**Transcription elongation factor SPT6 (SUPT6H), Homo sapiens (entries 1 to 267 of 803)**

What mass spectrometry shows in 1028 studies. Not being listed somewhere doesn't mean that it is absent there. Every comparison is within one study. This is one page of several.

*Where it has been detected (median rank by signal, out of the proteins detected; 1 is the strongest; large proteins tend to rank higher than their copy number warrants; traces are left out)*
fibroblasts (Homo sapiens with Human betaherpesvirus 5); no. 180 of 6900 (1 study)
RC-K8 cells; no. 220 of 7800 (1 study)
EGI-1 cells; no. 220 of 5800 (1 study)
LM2 cells; no. 260 of 7400 (1 study)
placenta barrier model; no. 260 of 7000 (1 study)
D283 Med cells; no. 310 of 9600 (1 study)
OCI-Ly1 cells; no. 280 of 7900 (1 study)
TEX cells; no. 260 of 6800 (1 study)
Hep3B2.1-7 cells; no. 310 of 6600 (1 study)
HFFF-TERT fibroblasts (Homo sapiens with Human betaherpesvirus 5); no. 330 of 7000 (2 studies, 320 to 350)
KBM-7 cells; no. 360 of 7500 (1 study)
embryoid bodies; no. 350 of 7200 (1 study)
SNU-423 cells; no. 350 of 6600 (1 study)
NALM-6 cells; no. 400 of 8100 (1 study)
Huh7 cells (Homo sapiens with SARS coronavirus); no. 370 of 6500 (1 study)
JJN-3 cells; no. 450 of 8400 (1 study)
cultured breast cell line; no. 440 of 6900 (1 study)
1321N1 cells; no. 550 of 11000 (1 study)
HaCaT cells (Homo sapiens with Human alphaherpesvirus 1); no. 420 of 5800 (1 study)
cervical squamous cell carcinoma cells; no. 450 of 6300 (1 study)
urothelial cells (Homo sapiens with BK polyomavirus); no. 490 of 7500 (1 study)
ovarian clear cell carcinoma cells; no. 450 of 6100 (1 study)
SNU-C5 cells (Homo sapiens with Escherichia coli); no. 560 of 9100 (1 study)
HLE-B3 cells; no. 410 of 4600 (1 study)
Huh7 cells (Homo sapiens with MERS coronavirus); no. 500 of 6900 (1 study)
urothelial cells; no. 530 of 7500 (1 study)
MEL202 R625G-DEG cells; no. 550 of 7900 (1 study)
1BR3-hTERT cells; no. 540 of 7400 (1 study)
SNU-C5 cells; no. 570 of 8000 (1 study)
fibroblasts (Homo sapiens with Murine respirovirus); no. 550 of 7300 (1 study)
NCI-H1568 cells; no. 560 of 7200 (1 study)
GSC456 glioblastoma stem cells; no. 570 of 7000 (1 study)
HFFF2 cells (Homo sapiens with Human betaherpesvirus 5); no. 580 of 6800 (1 study)
iPSC-derived neural cells; no. 660 of 8300 (1 study)
NCI-H929 cells; no. 680 of 8500 (1 study)
SeAx cells; no. 450 of 3500 (1 study)
293T cells (Homo sapiens with Severe acute respiratory syndrome coronavirus 2); no. 660 of 7600 (1 study)
renal proximal tubular epithelial cells (Homo sapiens with BK polyomavirus); no. 670 of 7500 (1 study)
hTERT RPE-1 cells; no. 650 of 7100 (3 studies, 120 to 1900)
naive pluripotent stem cells; no. 510 of 4300 (1 study)
cancer cell lines; no. 660 of 6900 (2 studies, 630 to 680)
HFFF-TERT fibroblasts (Homo sapiens with human cytomegalovirus); no. 600 of 5800 (1 study)
KYSE-270 cells; no. 720 of 8300 (1 study)
T-ALL cells; no. 550 of 4800 (2 studies, 520 to 590)
iPSC-derived neuronal cells; no. 700 of 7600 (1 study)
renal proximal tubular epithelial cells; no. 700 of 7500 (1 study)
A549-hACE2 cells; no. 660 of 6700 (1 study)
COR-L24 cells; no. 750 of 8500 (1 study)
A549-hACE2 cells (Homo sapiens with Severe acute respiratory syndrome coronavirus 2); no. 670 of 6700 (1 study)
embryonic stem cells; no. 700 of 7100 (6 studies, 460 to 3100)
myotubes; no. 580 of 4800 (1 study)
THP-1 macrophages (Homo sapiens with Vaccinia virus); no. 720 of 7200 (1 study)
A549 cells (Homo sapiens with Human adenovirus C serotype 5); no. 660 of 5600 (1 study)
BT-549 cells; no. 680 of 5900 (4 studies, 360 to 2400)
fibroblasts (Homo sapiens with human cytomegalovirus); no. 720 of 6600 (1 study)
osteosarcoma cells; no. 770 of 7100 (1 study)
acute myeloid leukemia cells; no. 610 of 4300 (1 study)
KMS-34 cells; no. 630 of 4700 (1 study)
CHME3 cells; no. 570 of 3800 (1 study)
A549 cells (Homo sapiens with Simian adenovirus Y25 with Severe acute respiratory syndrome coronavirus 2); no. 760 of 6400 (1 study)
SU.86.86 cells; no. 850 of 7900 (1 study)
A673 cells; no. 750 of 5900 (2 studies, 590 to 900)
Patu-T cells; no. 520 of 2800 (1 study)
SUIT-2.028 cells; no. 420 of 1700 (1 study)
TIG-3 cells; no. 830 of 6700 (1 study)
HCCLM3 cells; no. 780 of 5800 (1 study)
GP2d cells; no. 800 of 6200 (1 study)
foreskin fibroblasts; no. 880 of 7200 (1 study)
CHP-212 cells; no. 450 of 1900 (1 study)
BT-20 cells; no. 930 of 8100 (1 study)
medulloblastoma tumor; no. 940 of 8300 (1 study)
MD55A3 cells; no. 930 of 7700 (1 study)
OCI-AML2 cells; no. 770 of 5200 (2 studies, 360 to 1200)
bone marrow mesenchymal stem cells; no. 900 of 7100 (1 study)
Caco-2 cells (Homo sapiens with Severe acute respiratory syndrome coronavirus 2); no. 760 of 5100 (4 studies, 650 to 1100)
MOLT-4 cells; no. 810 of 5600 (2 studies, 310 to 1300)
peripheral blood AML blasts; no. 810 of 5500 (1 study)
iPSC-derived midbrain progenitor cells; no. 890 of 6700 (1 study)
MKL-1 cells (Homo sapiens with Merkel cell polyomavirus); no. 690 of 3900 (1 study)
stem cell-derived cerebral organoids; no. 820 of 5600 (1 study)
WaGa cells (Homo sapiens with Merkel cell polyomavirus); no. 710 of 4200 (1 study)
PeTa cells; no. 680 of 3700 (1 study)
medulloblastoma; no. 980 of 7700 (2 studies, 910 to 1100)
293T cells; no. 830 of 5400 (2 studies, 660 to 990)
Calu-3 cells (Homo sapiens with Severe acute respiratory syndrome coronavirus 2); no. 980 of 7400 (3 studies, 860 to 2900)
U1 cells (Homo sapiens with Human immunodeficiency virus 1); no. 910 of 6400 (1 study)
cultured cancer cells; no. 1000 of 8300 (1 study)
KM12L4a cells; no. 860 of 5600 (1 study)
LS180 cells; no. 1200 of 11000 (1 study)
A-498 cells; no. 990 of 7400 (1 study)
Ewing sarcoma cells; no. 1000 of 7300 (1 study)
MCF7 and T47D cells; no. 1000 of 7400 (1 study)
SW1990 cells; no. 1000 of 7000 (1 study)
T2 cells; no. 820 of 4700 (1 study)
SCC13 cells; no. 800 of 4400 (1 study)
giant cell tumor of bone cells; no. 1000 of 7000 (1 study)
SET-2 cells; no. 950 of 5900 (1 study)
SIG-M5 cells; no. 960 of 5800 (1 study)
TT cells; no. 1100 of 8100 (1 study)
SK-BR-3 cells; no. 940 of 5600 (3 studies, 900 to 2600)
Flp-In T-REx 293 cells; no. 1200 of 8300 (1 study)
mammary epithelial and breast cancer cell lines; no. 840 of 4300 (1 study)
pancreatic cancer cells; no. 1000 of 6300 (3 studies, 800 to 1500)
N/TERT-1 keratinocytes; no. 1100 of 6900 (1 study)
K029A cells; no. 1100 of 6600 (1 study)
iPSC-derived retinal pigment epithelium; no. 1200 of 7600 (1 study)
SKM-1 cells; no. 1000 of 6000 (1 study)
RKO cells; no. 980 of 5200 (9 studies, middle half 880 to 1000)
MDA-MB-231-LM2 cells; no. 1000 of 5600 (1 study)
HT-29 cells; no. 1200 of 7500 (5 studies, 140 to 2700)
ML-2 cells; no. 1000 of 5800 (1 study)
Expi293F cells; no. 800 of 3400 (1 study)
hESC-derived organoids; no. 1200 of 7200 (1 study)
fibroblasts; no. 1100 of 6800 (5 studies, 570 to 3100)
osteoblasts; no. 1200 of 7100 (1 study)
KM12 cells; no. 1000 of 5500 (2 studies, 880 to 1200)
MM6 cells; no. 1100 of 5900 (1 study)
exocrine pancreas; no. 1100 of 5800 (2 studies, 940 to 1200)
LNCaP AI cells; no. 1100 of 6700 (1 study)
EOL-1 cells; no. 1100 of 5900 (1 study)
A549 cells (Homo sapiens with Influenza A virus); no. 1200 of 7100 (4 studies, 720 to 2100)
Panc 10.05 cells; no. 1000 of 5500 (1 study)
KG-1a cells; no. 1100 of 6000 (1 study)
HFFF-TERT fibroblasts; no. 1200 of 6900 (2 studies, 1000 to 1300)
HL-60 cells; no. 1000 of 5500 (4 studies, 350 to 2100)
Mono-Mac-6 cells; no. 1100 of 6000 (1 study)
SK-N-BE(2) cells (Homo sapiens with Human alphaherpesvirus 3); no. 1100 of 5600 (1 study)
Ewing sarcoma xenograft tumors (Homo sapiens with Mus musculus); no. 1100 of 5600 (1 study)
1411H cells; no. 650 of 2100 (1 study)
OCI-AML3 cells; no. 940 of 4300 (3 studies, 470 to 1900)
SK-N-BE(2) cells; no. 1100 of 5600 (1 study)
JeKo-1 cells; no. 1100 of 5500 (1 study)
Huh7 cells (Homo sapiens with Severe acute respiratory syndrome coronavirus 2); no. 1100 of 5900 (2 studies, 770 to 1400)
U937 cells; no. 1100 of 5800 (5 studies, 340 to 1900)
RS4;11 cells; no. 1100 of 5800 (1 study)
MDA-MB-468 cells; no. 1100 of 5600 (5 studies, 890 to 1700)
HFFF-TERT fibroblasts (Homo sapiens with Vaccinia virus); no. 1200 of 6900 (2 studies, 1000 to 1400)
Caco-2 cells; no. 1100 of 5200 (5 studies, 270 to 2000)
HEK293T cells (Homo sapiens with Human immunodeficiency virus 2); no. 420 of 820 (1 study)
NB4 cells; no. 1000 of 4900 (2 studies, 980 to 1100)
OV231 cells; no. 1200 of 7200 (1 study)
naive T cells; no. 1100 of 5400 (1 study)
CD34+ hematopoietic stem/progenitor cells; no. 1200 of 7000 (1 study)
UT-7 cells; no. 1100 of 5900 (1 study)
HCT-15 cells; no. 1100 of 5400 (1 study)
HEL92.1.7 cells; no. 1100 of 5800 (1 study)
CD4+CCR6+ T cells; no. 1100 of 5000 (1 study)
gastric cancer cell lines; no. 1300 of 7500 (1 study)
memory T cells; no. 1100 of 5500 (1 study)
SK-MEL-28 cells; no. 1300 of 7000 (2 studies, 930 to 1600)
LS1034 cells; no. 1300 of 7900 (1 study)
PL-21 cells; no. 1100 of 5700 (1 study)
T24 cells; no. 1200 of 5700 (3 studies, 600 to 2900)
PLB-985 cells; no. 1200 of 5900 (1 study)
Hs 578T cells; no. 1100 of 5600 (2 studies, 270 to 2000)
A549-ACE2 cells (Homo sapiens with Severe acute respiratory syndrome coronavirus 2); no. 1200 of 5700 (3 studies, 820 to 2500)
451Lu cells; no. 970 of 4000 (1 study)
OV81.2 cells; no. 1300 of 7200 (1 study)
RPMI-8226 cells; no. 1200 of 6200 (2 studies, 540 to 1900)
peripheral blood mononuclear cells; no. 1200 of 5900 (5 studies, 920 to 3100)
A549-ACE2 cells; no. 1200 of 5700 (3 studies, 640 to 2500)
H9 embryonic stem cells; no. 1000 of 4600 (1 study)
NT2-D1 cells; no. 1100 of 4800 (1 study)
SD-1 cells; no. 1200 of 5700 (1 study)
KG-1 cells; no. 1200 of 6000 (1 study)
HepAD38 cells; no. 1000 of 4400 (1 study)
B cells; no. 1100 of 4900 (2 studies, 410 to 1800)
peripheral blood leukemia cells; no. 1200 of 5600 (3 studies, 890 to 1200)
OVCAR-3 cells; no. 1400 of 7300 (3 studies, 1200 to 2600)
HCT116 cells; no. 1200 of 5300 (33 studies, middle half 950 to 1600)
Kasumi-1 cells; no. 1100 of 4500 (3 studies, 840 to 1200)
ventricular zone; no. 810 of 2600 (1 study)
induced pluripotent stem cells; no. 1400 of 7300 (17 studies, middle half 820 to 1800)
THP-1 cells (Homo sapiens with Semliki Forest virus); no. 1100 of 4900 (1 study)
IMR-32 cells; no. 900 of 3200 (1 study)
OCI-AML5 cells; no. 1200 of 5900 (1 study)
BE(2)-C cells; no. 1200 of 5400 (2 studies, 370 to 2000)
A549 cells (Homo sapiens with Influenza B virus); no. 1200 of 5300 (1 study)
hepatic progenitor cells; no. 950 of 3400 (1 study)
kidney tubular epithelial cells; no. 1600 of 9200 (1 study)
vertebra bone marrow; no. 1200 of 5400 (1 study)
SK-MEL-239 cells; no. 1100 of 4700 (1 study)
MIA PaCa-2 cells; no. 1300 of 6100 (9 studies, middle half 1200 to 2100)
OECM-1 cells; no. 1400 of 6700 (1 study)
HPAC cells; no. 1300 of 6100 (1 study)
LX-2 cells; no. 1400 of 7300 (2 studies, 1100 to 1800)
ME-1 cells; no. 1300 of 5800 (1 study)
Merkel cell carcinoma xenograft tumor (Homo sapiens with Mus musculus); no. 1700 of 11000 (1 study)
BJ-5ta cells; no. 1400 of 6400 (1 study)
HFFF2 cells; no. 1400 of 6700 (1 study)
gingival fibroblasts (Homo sapiens with Human alphaherpesvirus 1); no. 1200 of 5200 (1 study)
iPSC-derived cardiac cells; no. 1400 of 6800 (1 study)
A549 cells; no. 1400 of 6400 (25 studies, middle half 910 to 2000)
small airway; no. 870 of 2600 (1 study)
MRC-5 cells (Homo sapiens with Simian adenovirus Y25 with Severe acute respiratory syndrome coronavirus 2); no. 1300 of 5900 (1 study)
astrocytes (Homo sapiens with Human immunodeficiency virus 1 with Severe acute respiratory syndrome coronavirus 2); no. 1300 of 5600 (1 study)
H1299 cells; no. 1500 of 7300 (3 studies, 1000 to 2300)
cortical plate; no. 860 of 2600 (1 study)
HEK293 cells; no. 1300 of 5900 (48 studies, middle half 880 to 1800)
HD-MB03 cells; no. 1100 of 4300 (2 studies, 700 to 1600)
mesenchymal stem cells; no. 1500 of 6900 (2 studies, 1100 to 1800)
Flp-In 293 cells; no. 1500 of 7700 (1 study)
iPSC-derived myoblasts; no. 1300 of 5700 (1 study)
VM-Cub-1 cells; no. 860 of 2400 (1 study)
SEM cells; no. 1600 of 8100 (1 study)
iPS cells; no. 1100 of 3800 (4 studies, 1000 to 2700)
T-REx-293 cells; no. 1500 of 7100 (2 studies, 990 to 2000)
HaCaT cells; no. 1500 of 7100 (4 studies, 430 to 2800)
SH-SY5Y cells; no. 1500 of 7300 (14 studies, middle half 880 to 2000)
astrocytes (Homo sapiens with Severe acute respiratory syndrome coronavirus 2); no. 1300 of 5600 (1 study)
LOUCY cells; no. 1100 of 3600 (1 study)
HEK293T cells; no. 1300 of 5200 (47 studies, middle half 900 to 1600)
SW480 cells; no. 1500 of 6700 (8 studies, middle half 1100 to 1800)
H441 cells; no. 1600 of 7600 (3 studies, 1300 to 1600)
HPB-ALL cells; no. 1000 of 3200 (1 study)
DKFZ-BT66 cells; no. 1400 of 5700 (1 study)
SCaBER cells; no. 1300 of 5400 (1 study)
hepatocyte-like cells; no. 1000 of 3300 (1 study)
Jurkat cells; no. 1400 of 5600 (19 studies, middle half 1200 to 1800)
CCRF-CEM cells; no. 1100 of 3600 (1 study)
MAST109 cells; no. 1700 of 8700 (1 study)
UPMD2 cells; no. 1000 of 3200 (1 study)
SW1463 cells; no. 1700 of 8600 (1 study)
Mast97 cells; no. 1700 of 8700 (1 study)
SUM159PT cells; no. 1400 of 5600 (5 studies, 780 to 3000)
T47D cells; no. 1300 of 5200 (6 studies, 270 to 2000)
92-1 cells; no. 990 of 2900 (1 study)
subcutaneous adipose tissue; no. 1300 of 4800 (2 studies, 500 to 2000)
tumor pericytes; no. 1400 of 5600 (1 study)
SW620 cells; no. 1500 of 6700 (4 studies, 890 to 2500)
HUVEC-CS cells; no. 1400 of 5900 (1 study)
lentoid bodies; no. 1700 of 8700 (1 study)
HK-2 cells (Homo sapiens with Severe acute respiratory syndrome coronavirus 2); no. 1200 of 4300 (1 study)
HAP1 cells; no. 1600 of 7000 (12 studies, middle half 700 to 1800)
bone marrow plasma cells; no. 1300 of 4900 (2 studies, 800 to 1800)
HEK293T cells (Homo sapiens with Human immunodeficiency virus 1); no. 530 of 800 (1 study)
SKOV3-IP1 cells; no. 1500 of 6300 (1 study)
astrocytes; no. 1400 of 5600 (1 study)
SUP-T1 cells; no. 1000 of 3100 (1 study)
P12-ICHIKAWA cells; no. 1100 of 3300 (1 study)
MDA-MB-231 cells; no. 1300 of 4700 (33 studies, middle half 990 to 1800)
choroid plexus organoids; no. 1500 of 6300 (1 study)
ERα-CALUX cells; no. 1300 of 4700 (1 study)
peripheral blood leukocytes; no. 1200 of 4100 (1 study)
DKFZ-BT40 cells; no. 1500 of 5600 (1 study)
U-87 MG cells; no. 1700 of 7900 (2 studies, 1100 to 2400)
glioma stem cells; no. 1600 of 7000 (3 studies, 1600 to 2800)
CD4+ T cells; no. 1400 of 5200 (4 studies, 570 to 1800)
pericytes; no. 1600 of 6500 (1 study)
dermal microvascular endothelial cells; no. 1600 of 6700 (2 studies, 1200 to 2100)
ALL-SIL cells; no. 1100 of 3300 (1 study)
pericytes (Homo sapiens with Human immunodeficiency virus 1 with Severe acute respiratory syndrome coronavirus 2); no. 1600 of 6500 (1 study)
pericytes (Homo sapiens with Severe acute respiratory syndrome coronavirus 2); no. 1600 of 6500 (1 study)
THP-1 cells; no. 1400 of 4800 (17 studies, middle half 770 to 1700)
pelvis bone marrow; no. 1500 of 5500 (1 study)
MOLT-16 cells; no. 1200 of 3400 (1 study)
HMC3 cells; no. 1800 of 8100 (2 studies, 1600 to 2000)
colorectal cancer organoids; no. 1600 of 6200 (3 studies, 630 to 2600)
THP-1 macrophages; no. 1500 of 5200 (6 studies, 670 to 3700)
RT-112 cells; no. 1000 of 2600 (2 studies, 940 to 1100)
WPMY-1 cells; no. 1100 of 3100 (1 study)
PEER cells; no. 1200 of 3400 (1 study)
HSB-2 cells; no. 1200 of 3300 (1 study)
KCNR cells; no. 1900 of 8700 (1 study)
LN-229 cells; no. 1100 of 2900 (1 study)
GAMG cells; no. 1700 of 7000 (2 studies, 1200 to 2200)
MCF-7 cells; no. 1500 of 5200 (26 studies, middle half 1000 to 2200)